## stmn1 – Stathmin in Xenopus tropicalis

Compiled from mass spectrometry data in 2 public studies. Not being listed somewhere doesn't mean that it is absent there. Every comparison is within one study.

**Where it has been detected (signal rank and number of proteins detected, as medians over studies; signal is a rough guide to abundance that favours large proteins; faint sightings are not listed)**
  toe tip with claw	no. 140 of 2100 (1 study)
  toe tip	no. 330 of 2300 (1 study)
  stratum corneum	no. 200 of 290 (1 study)
  back skin	no. 750 of 2100 (1 study)

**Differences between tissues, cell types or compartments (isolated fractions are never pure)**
  clawed inner toe tips vs back skin — Xenopus tropicalis — 7.7-fold higher (n=3)